**Adgrl2 – Adhesion G protein-coupled receptor L2 in Rattus norvegicus [O88923]**

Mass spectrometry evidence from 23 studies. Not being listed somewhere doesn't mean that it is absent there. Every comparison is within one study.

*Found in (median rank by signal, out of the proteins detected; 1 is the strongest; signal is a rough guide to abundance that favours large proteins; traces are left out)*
spinal cord: rank 2200 of 6600 (3 studies, 1500 to 2300)
atrial cardiomyocytes: rank 1800 of 4400 (1 study)
cultured neuronal cells: rank 2500 of 6300 (1 study)
heart primordium: rank 2700 of 7200 (1 study)
liver: rank 2100 of 4100 (3 studies, 1500 to 3100)
Sertoli cells: rank 2300 of 4400 (1 study)
cardiomyocytes: rank 2400 of 4700 (2 studies, 2200 to 2600)
neurointermediate lobe of pituitary: rank 3100 of 6800 (1 study)
hippocampus: rank 3500 of 8000 (3 studies, 1800 to 5200)
R28 cells: rank 2600 of 4200 (1 study)
frontal cortex: rank 3500 of 6700 (1 study)
bone marrow mesenchymal stromal cells: rank 3800 of 7300 (1 study)
primitive heart tube: rank 3800 of 7100 (1 study)
cortical neurons: rank 3100 of 4700 (1 study)
heart: rank 3900 of 6500 (2 studies, 3300 to 4500)

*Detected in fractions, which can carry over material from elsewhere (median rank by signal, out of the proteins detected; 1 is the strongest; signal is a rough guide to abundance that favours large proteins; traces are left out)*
L6 myoblasts, membranes: rank 260 of 6200 (1 study)

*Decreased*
membrane-enriched fraction of rat L6 myoblast cell line differentiated into myotubes; 3 days of differentiation vs undifferentiated myoblasts: 2.3x (n=3)
membrane-enriched fraction of rat L6 myoblast cell line differentiated into myotubes; 7-day myotubes vs undifferentiated myoblasts: 3x (n=3)
neonatal rat ventricular myocytes in culture; Tbx18 transduction vs GFP transduction: 1.3x (n=5)